== OsJ_35326 (Uncharacterized protein), Oryza sativa ==

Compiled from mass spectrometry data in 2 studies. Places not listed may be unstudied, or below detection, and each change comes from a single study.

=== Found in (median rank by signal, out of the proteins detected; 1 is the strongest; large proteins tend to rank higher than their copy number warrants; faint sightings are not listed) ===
- seed | #47 of 6000 (1 study)
- leaf | #1400 of 7700 (2 studies, 110 to 2600)

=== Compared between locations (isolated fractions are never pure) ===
- seed vs leaf [Oryza sativa]: 3.8× higher (n=3)